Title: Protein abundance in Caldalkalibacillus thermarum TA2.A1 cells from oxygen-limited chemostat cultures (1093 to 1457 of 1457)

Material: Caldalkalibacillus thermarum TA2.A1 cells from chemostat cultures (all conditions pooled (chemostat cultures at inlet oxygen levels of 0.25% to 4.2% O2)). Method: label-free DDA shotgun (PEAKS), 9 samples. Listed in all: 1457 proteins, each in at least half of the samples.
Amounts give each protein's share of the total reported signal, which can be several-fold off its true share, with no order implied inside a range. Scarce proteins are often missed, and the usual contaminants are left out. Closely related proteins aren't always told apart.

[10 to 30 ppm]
QZT32557.1, phospholipid methyltransferase
QZT32559.1, hypothetical protein HUR95_09080
QZT32647.1, stage III sporulation protein AE
QZT32656.1, exodeoxyribonuclease VII large subunit
QZT32678.1, methylmalonyl-CoA epimerase
QZT32697.1, lipoate--protein ligase family protein
QZT32734.1, YitT family protein
QZT32738.1, CCA tRNA nucleotidyltransferase
QZT32757.1, DNA topoisomerase IV subunit A
QZT32802.1, Stk1 family PASTA domain-containing Ser/Thr kinase
QZT32827.1, signal peptidase I
QZT32963.1, SDR family oxidoreductase
QZT32979.1, tRNA pseudouridine(55) synthase TruB
QZT33087.1, RluA family pseudouridine synthase
QZT33133.1, DUF177 domain-containing protein
QZT33137.1, pantetheine-phosphate adenylyltransferase
QZT33186.1, aminotransferase class I/II-fold pyridoxal phosphate-dependent enzyme
QZT33482.1, post-transcriptional regulator
QZT33497.1, ACT domain-containing protein
QZT33537.1, ribosome biogenesis GTP-binding protein YihA/YsxC
QZT33553.1, quinone oxidoreductase
QZT33600.1, excinuclease ABC subunit UvrC
QZT33642.1, cadmium-translocating P-type ATPase
QZT33651.1, DUF951 domain-containing protein
QZT33775.1, 5-deoxy-glucuronate isomerase
QZT33821.1, biotin synthase BioB
QZT33856.1, mechanosensitive ion channel family protein
QZT33921.1, adenylyl-sulfate kinase
QZT33953.1, hypothetical protein HUR95_00485
QZT34028.1, sensor histidine kinase
QZT34207.1, D-cysteine desulfhydrase family protein
QZT34210.1, DUF1934 domain-containing protein
QZT34227.1, biotin transporter BioY
QZT34258.1, NTP transferase domain-containing protein
QZT34272.1, BMC domain-containing protein
QZT34324.1, recombination mediator RecR
QZT34555.1, anti-sigma B factor RsbW
QZT34635.1, DUF3048 domain-containing protein
QZT34788.1, DUF3870 domain-containing protein
QZT34825.1, ATP-binding cassette domain-containing protein
QZT34865.1, ABC transporter permease
QZT34866.1, hypothetical protein HUR95_06340
QZT34960.1, DnaD domain protein
QZT35124.1, hypothetical protein HUR95_07875
QZT35133.1, hypothetical protein HUR95_07920
QZT35205.1, DUF262 domain-containing protein
QZT35263.1, peptide-binding protein
QZT35268.1, anthranilate synthase component I family protein
QZT35281.1, enoyl-CoA hydratase/isomerase family protein
QZT35408.1, phosphocarrier protein HPr
QZT35430.1, IS5 family transposase
QZT35466.1, PstS family phosphate ABC transporter substrate-binding protein

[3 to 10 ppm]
QZT32463.1, (2Fe-2S)-binding protein
QZT32493.1, hypothetical protein HUR95_08670
QZT32516.1, MBL fold metallo-hydrolase
QZT32524.1, rRNA pseudouridine synthase
QZT32526.1, Cof-type HAD-IIB family hydrolase
QZT32553.1, TlpA family protein disulfide reductase
QZT32564.1, molybdenum cofactor guanylyltransferase
QZT32654.1, O-sialoglycoprotein endopeptidase
QZT32675.1, TetR/AcrR family transcriptional regulator
QZT32691.1, threonine ammonia-lyase
QZT32712.1, heptaprenyl diphosphate synthase component II
QZT32714.1, protein-glutamate O-methyltransferase CheR
QZT32737.1, N-acetyl-alpha-D-glucosaminyl L-malate synthase BshA
QZT32756.1, DNA topoisomerase IV subunit B
QZT32780.1, dihydroorotate dehydrogenase electron transfer subunit
QZT32810.1, transcription factor FapR
QZT32818.1, chromosome segregation protein SMC
QZT32841.1, OsmC family protein
QZT32853.1, isochorismate synthase
QZT32857.1, hypothetical protein HUR95_10795
QZT32870.1, radical SAM protein
QZT32886.1, ring-cleaving dioxygenase
QZT32887.1, nitronate monooxygenase
QZT32925.1
QZT32926.1, YrzA family protein
QZT32931.1, UPF0182 family protein
QZT32937.1, class I SAM-dependent methyltransferase
QZT32947.1, cytochrome c oxidase subunit 3
QZT32957.1, RecX family transcriptional regulator
QZT32959.1, CDP-diacylglycerol--glycerol-3-phosphate 3-phosphatidyltransferase
QZT33013.1, flagellar motor switch protein FliM
QZT33015.1, flagellar hook-basal body complex protein
QZT33017.1, hypothetical protein HUR95_11840
QZT33030.1, type I DNA topoisomerase
QZT33034.1, DNA/RNA nuclease SfsA
QZT33097.1, YggT family protein
QZT33108.1, DUF881 domain-containing protein
QZT33109.1, DUF881 domain-containing protein
QZT33121.1, division/cell wall cluster transcriptional repressor MraZ
QZT33131.1, enoyl-CoA hydratase/isomerase family protein
QZT33139.1, DUF2129 domain-containing protein
QZT33145.1, rRNA pseudouridine synthase
QZT33159.1, RNA polymerase sporulation sigma factor SigF
QZT33167.1, site-specific tyrosine recombinase XerD
QZT33174.1, SAM-dependent methyltransferase
QZT33204.1, metal-sulfur cluster assembly factor
QZT33241.1, hypothetical protein HUR95_13210
QZT33244.1, transposase
QZT33261.1, ABC transporter ATP-binding protein
QZT33279.1, AbgT family transporter
QZT33280.1, hypothetical protein HUR95_13440
QZT33288.1, hypothetical protein HUR95_13495
QZT33297.1, helix-turn-helix domain-containing protein
QZT33304.1, Spx/MgsR family RNA polymerase-binding regulatory protein
QZT33329.1, phosphate signaling complex protein PhoU
QZT33330.1, phosphate ABC transporter ATP-binding protein PstB
QZT33340.1, endolytic transglycosylase MltG
QZT33385.1, formate dehydrogenase accessory sulfurtransferase FdhD
QZT33396.1, 16S rRNA (uracil(1498)-N(3))-methyltransferase
QZT33400.1, heat-inducible transcriptional repressor HrcA
QZT33407.1, DNA polymerase III subunit delta
QZT33416.1, nicotinate-nucleotide adenylyltransferase
QZT33417.1, ribosome assembly RNA-binding protein YhbY
QZT33418.1, shikimate dehydrogenase
QZT33422.1, Na+/H+ antiporter subunit A
QZT33431.1, efflux RND transporter permease subunit
QZT33441.1, MerR family transcriptional regulator
QZT33458.1, O-methyltransferase
QZT33500.1, Spo0B domain-containing protein
QZT33511.1, rod shape-determining protein MreC
QZT33536.1, glutamyl-tRNA reductase
QZT33567.1, long-chain fatty acid--CoA ligase
QZT33571.1, electron transfer flavoprotein subunit alpha/FixB family protein
QZT33684.1, hypothetical protein HUR95_15890
QZT33704.1, replication-relaxation family protein
QZT33723.1, phage Gp37/Gp68 family protein
QZT33726.1, recombinase family protein
QZT33738.1, DUF86 domain-containing protein
QZT33768.1, 5-oxoprolinase subunit PxpB
QZT33774.1, IclR family transcriptional regulator
QZT33777.1, 5-dehydro-4-deoxy-D-glucuronate isomerase
QZT33778.1, tagaturonate reductase
QZT33781.1, glycoside hydrolase family 105 protein
QZT33810.1, DUF2797 domain-containing protein
QZT33861.1, SsrA-binding protein SmpB
QZT33863.1, alpha/beta fold hydrolase
QZT33865.1, preprotein translocase subunit SecG
QZT33897.1, bifunctional phosphoribosyl-AMP cyclohydrolase/phosphoribosyl-ATP diphosphatase HisIE
QZT33899.1, acyltransferase
QZT33923.1, phosphoadenylyl-sulfate reductase
QZT33944.1, acetyltransferase
QZT33952.1, hypothetical protein HUR95_00480
QZT33954.1, hypothetical protein HUR95_00490
QZT33962.1, carbon storage regulator CsrA
QZT33964.1, hypothetical protein HUR95_00540
QZT33970.1, hypothetical protein HUR95_00570
QZT34021.1, recombinase family protein
QZT34040.1, N-acetylmuramoyl-L-alanine amidase
QZT34044.1, polysaccharide deacetylase family protein
QZT34053.1, CDP-alcohol phosphatidyltransferase family protein
QZT34058.1, S8 family serine peptidase
QZT34061.1, hypothetical protein HUR95_01070
QZT34081.1, MMPL family transporter
QZT34127.1, TRAP transporter substrate-binding protein
QZT34129.1, alanine:cation symporter family protein
QZT34130.1, amidohydrolase
QZT34154.1, NADH-quinone oxidoreductase subunit NuoN
QZT34186.1, peptide chain release factor N(5)-glutamine methyltransferase
QZT34206.1, hypothetical protein HUR95_01950
QZT34215.1, YwgA family protein
QZT34224.1, GntR family transcriptional regulator
QZT34226.1, N-acetylglucosamine-6-phosphate deacetylase
QZT34233.1, type I restriction endonuclease subunit R
QZT34239.1, isocitrate lyase
QZT34262.1, DHH family phosphoesterase
QZT34271.1, BMC domain-containing protein
QZT34281.1, IS110 family transposase
QZT34305.1, molybdate ABC transporter substrate-binding protein
QZT34320.1, tRNA adenosine(34) deaminase TadA
QZT34331.1, DNA polymerase III subunit delta'
QZT34373.1, aminodeoxychorismate lyase
QZT34377.1, helix-turn-helix domain-containing protein
QZT34387.1, CtsR family transcriptional regulator
QZT34391.1, DNA repair protein RadA
QZT34450.1, energy-coupling factor transporter ATPase
QZT34451.1, energy-coupling factor transporter ATPase
QZT34452.1, tRNA pseudouridine(38-40) synthase TruA
QZT34526.1, transposase
QZT34548.1, threonine synthase
QZT34576.1, iron-sulfur cluster biosynthesis family protein
QZT34581.1, ribosomal protein S18-alanine N-acetyltransferase
QZT34606.1, uracil-DNA glycosylase
QZT34642.1, ABC transporter permease
QZT34651.1, CamS family sex pheromone protein
QZT34693.1, glutamate-1-semialdehyde 2 1-aminomutase
QZT34694.1, transposase
QZT34718.1, ATP-binding cassette domain-containing protein
QZT34726.1, argininosuccinate lyase
QZT34737.1, IS1634 family transposase
QZT34798.1, metallothiol transferase FosB
QZT34802.1, peptide-methionine (S)-S-oxide reductase MsrA
QZT34808.1, bacillithiol biosynthesis deacetylase BshB2
QZT34841.1, LytTR family DNA-binding domain-containing protein
QZT34913.1, hypothetical protein HUR95_06605
QZT34922.1, glycine betaine/L-proline ABC transporter ATP-binding protein
QZT34929.1, disulfide bond formation protein B
QZT34930.1, sensor domain-containing diguanylate cyclase
QZT34937.1, Cof-type HAD-IIB family hydrolase
QZT34940.1, glutamate decarboxylase
QZT34952.1, DNA-formamidopyrimidine glycosylase
QZT34961.1, primosomal protein DnaI
QZT34969.1, acetolactate synthase large subunit
QZT34980.1, glycoside hydrolase family 31 protein
QZT34986.1, RNA methyltransferase
QZT35004.1, tetraprenyl-beta-curcumene synthase family protein
QZT35006.1, YjiH family protein
QZT35081.1, transposase
QZT35111.1, PLP-dependent aminotransferase family protein
QZT35119.1, bis(5'-nucleosyl)-tetraphosphatase PrpE
QZT35125.1, PHP domain-containing protein
QZT35141.1, hypothetical protein HUR95_07965
QZT35145.1, multicopper oxidase family protein
QZT35167.1, PrpR N-terminal domain-containing protein
QZT35168.1, pyroglutamyl-peptidase I
QZT35183.1, hypothetical protein HUR95_08240
QZT35190.1, DUF2220 domain-containing protein
QZT35206.1, AAA family ATPase
QZT35207.1, IS1634 family transposase
QZT35209.1, 4a-hydroxytetrahydrobiopterin dehydratase
QZT35243.1, M20 family metallo-hydrolase
QZT35247.1, thymidine kinase
QZT35249.1, DNA-directed RNA polymerase subunit delta
QZT35285.1, diadenylate cyclase CdaA
QZT35304.1, tRNA epoxyqueuosine(34) reductase QueG
QZT35342.1, dephospho-CoA kinase
QZT35361.1, response regulator transcription factor
QZT35374.1, amylo-alpha-1 6-glucosidase
QZT35414.1, cytochrome ubiquinol oxidase subunit I
QZT35464.1, metalloregulator ArsR/SmtB family transcription factor
QZT35494.1, ATP-binding cassette domain-containing protein
QZT35512.1, RNA polymerase sigma-I factor
QZT35515.1, 2-dehydro-3-deoxy-D-gluconate 5-dehydrogenase KduD
QZT35520.1, sigma-54-dependent Fis family transcriptional regulator

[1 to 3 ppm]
QZT32532.1, hypothetical protein HUR95_08915
QZT32584.1, LacI family transcriptional regulator
QZT32594.1, toprim domain-containing protein
QZT32616.1, genetic competence negative regulator
QZT32725.1, tetratricopeptide repeat protein
QZT32798.1, primosomal protein N'
QZT32801.1, 16S rRNA (cytosine(967)-C(5))-methyltransferase RsmB
QZT32825.1, tRNA (guanosine(37)-N1)-methyltransferase TrmD
QZT32859.1, ribonuclease H-like YkuK family protein
QZT32900.1, FAD-binding protein
QZT32928.1, DUF309 domain-containing protein
QZT33001.1, chemotaxis protein CheC
QZT33006.1, flagellar biosynthesis protein FlhF
QZT33019.1, flagellar protein export ATPase FliI
QZT33022.1, flagellar M-ring protein FliF
QZT33082.1, YolD-like family protein
QZT33255.1, hypothetical protein HUR95_13290
QZT33332.1, penicillin-binding protein 2
QZT33354.1, hypothetical protein HUR95_14005
QZT33367.1, DNA repair protein RecO
QZT33409.1, RNA polymerase sigma factor
QZT33549.1, 3-hydroxyacyl-CoA dehydrogenase
QZT33627.1, transposase
QZT33629.1, divergent PAP2 family protein
QZT33690.1, thymidine kinase
QZT33769.1, biotin-dependent carboxyltransferase family protein
QZT33782.1, LacI family transcriptional regulator
QZT33802.1, adenosylcobinamide-phosphate synthase CbiB
QZT33814.1, carbohydrate ABC transporter permease
QZT33815.1, sugar ABC transporter permease
QZT33844.1, S9 family peptidase
QZT33893.1, tetratricopeptide repeat protein
QZT33908.1, PDZ domain-containing protein
QZT33910.1, peptidoglycan DD-metalloendopeptidase family protein
QZT33961.1, Uma2 family endonuclease
QZT33967.1, flagellar protein FlgN
QZT34001.1, hypothetical protein HUR95_00745
QZT34049.1, CDP-alcohol phosphatidyltransferase family protein
QZT34113.1, aspartate aminotransferase family protein
QZT34123.1, glucose 1-dehydrogenase
QZT34151.1, UDP-N-acetylglucosamine 1-carboxyvinyltransferase
QZT34198.1, TetR/AcrR family transcriptional regulator
QZT34218.1, helix-turn-helix transcriptional regulator
QZT34220.1, IS200/IS605 family element transposase accessory protein TnpB
QZT34234.1, restriction endonuclease subunit S
QZT34247.1, PucR family transcriptional regulator
QZT34251.1, MBL fold metallo-hydrolase
QZT34301.1, DNA replication/repair protein RecF
QZT34308.1, transposase
QZT34343.1, 4-(cytidine 5'-diphospho)-2-C-methyl-D-erythritol kinase
QZT34354.1, polysaccharide biosynthesis protein
QZT34402.1, RNA polymerase sporulation sigma factor SigH
QZT34404.1, transposase
QZT34470.1, aldehyde dehydrogenase family protein
QZT34489.1, phenylacetate-CoA oxygenase subunit PaaC
QZT34492.1, hypothetical protein HUR95_03680
QZT34500.1, Uma2 family endonuclease
QZT34533.1, energy-coupling factor ABC transporter ATP-binding protein
QZT34546.1, transposase
QZT34549.1, homoserine dehydrogenase
QZT34629.1, DUF2294 domain-containing protein
QZT34657.1, nitrilase
QZT34658.1, basic amino acid ABC transporter substrate-binding protein
QZT34661.1, 23S rRNA (uracil(1939)-C(5))-methyltransferase RlmD
QZT34755.1, CRISPR-associated helicase/endonuclease Cas3
QZT34790.1, acyl-CoA dehydrogenase family protein
QZT34826.1, aspartate kinase
QZT34842.1, histidine kinase
QZT34853.1, glycerol kinase GlpK
QZT34860.1, ABC transporter permease
QZT34880.1, hypothetical protein HUR95_06410
QZT34899.1, IclR family transcriptional regulator
QZT34916.1, ATP-binding cassette domain-containing protein
QZT35009.1, VWA domain-containing protein
QZT35012.1, cold-shock protein
QZT35020.1, ubiquinol-cytochrome c reductase iron-sulfur subunit
QZT35061.1, transglycosylase domain-containing protein
QZT35065.1, DUF1446 domain-containing protein
QZT35098.1, RDD family protein
QZT35213.1, EAL domain-containing protein
QZT35228.1, ABC transporter permease
QZT35241.1, FAD-binding protein
QZT35242.1, hypothetical protein HUR95_01520
QZT35286.1, hypothetical protein HUR95_03755
QZT35313.1, CRISPR-associated protein Cas4
QZT35349.1, phosphonate ABC transporter permease protein PhnE
QZT35360.1, globin
QZT35370.1, radical SAM protein
QZT35417.1, methionine gamma-lyase family protein
QZT35488.1, 3-hydroxyacyl-CoA dehydrogenase family protein
QZT35522.1, iron ABC transporter permease

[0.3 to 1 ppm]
QZT32464.1, ACR3 family arsenite efflux transporter
QZT32590.1, sporulation histidine kinase inhibitor Sda
QZT32723.1, prephenate dehydrogenase
QZT32792.1, NFACT family protein
QZT32877.1, B12-binding domain-containing radical SAM protein
QZT32936.1, tRNA (adenosine(37)-N6)-dimethylallyltransferase MiaA
QZT32966.1, DNA translocase FtsK
QZT33246.1, M23 family metallopeptidase
QZT33286.1, hypothetical protein HUR95_13485
QZT33524.1, type II secretion system GspH family protein
QZT33608.1, YIP1 family protein
QZT33623.1, TetR family transcriptional regulator
QZT33795.1, arsenate reductase family protein
QZT33916.1, SDR family oxidoreductase
QZT34035.1, LCP family protein
QZT34036.1, polysaccharide pyruvyl transferase CsaB
QZT34045.1, LCP family protein
QZT34096.1, LacI family transcriptional regulator
QZT34100.1, 3D-(3 5/4)-trihydroxycyclohexane-1 2-dione acylhydrolase (decyclizing)
QZT34122.1, aldehyde dehydrogenase family protein
QZT34199.1, methylmalonyl Co-A mutase-associated GTPase MeaB
QZT34253.1, hypothetical protein HUR95_02235
QZT34267.1, CoA-transferase
QZT34353.1, stage V sporulation protein T
QZT34488.1, 1 2-phenylacetyl-CoA epoxidase subunit B
QZT34537.1, type I methionyl aminopeptidase
QZT34650.1, MFS transporter
QZT34664.1, alpha alpha-phosphotrehalase
QZT34671.1, hypothetical protein HUR95_04850
QZT34794.1, response regulator transcription factor
QZT34810.1, PAS domain S-box protein
QZT34907.1, AAA family ATPase
QZT35089.1, hypothetical protein HUR95_07655
QZT35486.1, acyl-CoA dehydrogenase family protein

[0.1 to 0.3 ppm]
QZT32876.1, GNAT family N-acetyltransferase
QZT33572.1, electron transfer flavoprotein subunit beta/FixA family protein
QZT34724.1, carbamoyl-phosphate synthase (glutamine-hydrolyzing) large subunit
QZT35203.1, hypothetical protein HUR95_08365
QZT35502.1, IS200/IS605 family accessory protein TnpB-related protein